## Sus scrofa Protein tyrosine phosphatase non-receptor type 13 (PTPN13) [I3LMD8]

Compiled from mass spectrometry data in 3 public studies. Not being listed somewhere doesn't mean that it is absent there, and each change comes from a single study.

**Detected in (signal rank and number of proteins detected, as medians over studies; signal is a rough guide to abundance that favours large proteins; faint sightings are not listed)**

- anterior pituitary cells [rank 1300 of 6400 (1 study)]
- pancreatic ductal organoids [rank 3200 of 8300 (1 study)]
- granulosa cells [rank 2700 of 4300 (1 study)]